## Gallus gallus CCNK (Uncharacterized protein)

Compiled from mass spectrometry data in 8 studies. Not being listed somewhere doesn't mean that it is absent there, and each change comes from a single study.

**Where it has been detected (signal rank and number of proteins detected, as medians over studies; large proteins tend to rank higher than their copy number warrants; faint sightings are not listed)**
* chondrogenic micromass culture: #1600 of 5900 (1 study)
* bursa of Fabricius (Gallus gallus with Reticuloendotheliosis virus): #2000 of 5600 (1 study)
* midbrain: #2700 of 5800 (1 study)
* liver: #2700 of 5300 (1 study)
* DT40 cells: #2700 of 5100 (2 studies, 2300 to 3100)
* brain: #4300 of 6300 (1 study)

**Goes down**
* day 15 vs day 1 of chondrogenic culture — chondrogenic micromass cultures from chicken embryonic limb bud chondroprogenitor cells — 2.4× (n=3)
* day 6 vs day 1 of chondrogenic culture — chondrogenic micromass cultures from chicken embryonic limb bud chondroprogenitor cells — 1.5× (n=3)

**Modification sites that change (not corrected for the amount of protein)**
* S330+S334 phosphorylation (F1NCA1): 4 h incubation at 37.8 °C vs diapause — chicken embryos (blastoderm) — 1.6× higher (n=3)